== TNS1, Tensin-1 in Bos taurus ==

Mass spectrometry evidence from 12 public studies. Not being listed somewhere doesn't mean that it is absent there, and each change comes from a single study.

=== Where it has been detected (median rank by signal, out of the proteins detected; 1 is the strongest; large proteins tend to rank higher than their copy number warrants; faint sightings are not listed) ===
• arcuate nucleus	#280 of 4300 (1 study)
• kidney	#310 of 5200 (1 study)
• MDBK cells	#680 of 3100 (1 study)
• anterior pituitary	#820 of 3800 (1 study)
• MDBK cells (Bos taurus with Caprine alphaherpesvirus 1)	#760 of 3100 (1 study)
• granulosa cells	#970 of 4100 (1 study)
• testis	#1100 of 4400 (1 study)
• rumen epithelium	#1100 of 3000 (1 study)
• endometrial epithelial cells	#1000 of 1700 (1 study)
• myoblasts	#2400 of 4800 (1 study)

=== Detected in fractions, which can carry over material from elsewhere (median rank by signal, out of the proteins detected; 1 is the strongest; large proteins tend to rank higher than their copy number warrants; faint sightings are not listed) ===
• oviduct, decellularized extracellular matrix	#260 of 2500 (1 study)
• ovarian cortex, decellularized extracellular matrix	#330 of 1900 (1 study)
• ovarian medulla, decellularized extracellular matrix	#360 of 2200 (1 study)
• endometrium, decellularized extracellular matrix	#520 of 1900 (1 study)
• heart, mitochondria	#930 of 3500 (1 study)

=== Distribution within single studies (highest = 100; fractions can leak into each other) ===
• oviduct decellularized extracellular matrix 100, ovarian medulla decellularized extracellular matrix 71, ovarian cortex decellularized extracellular matrix 70, endometrium decellularized extracellular matrix 36

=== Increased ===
• pregnancy month 1-2 vs estrous cycle day 8-12 — corpus luteum of German Fleckvieh dairy cows — 2.9× (n=8)
• conventional differentiation medium vs undifferentiated myoblasts in myoblast medium — primary bovine myoblast lines derived from skeletal muscle and expanded in culture — 1.5× (n=2)

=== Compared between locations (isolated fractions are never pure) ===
• endometrium vs oviduct — Bos taurus decellularized extracellular matrix — 2.6× lower (n=10)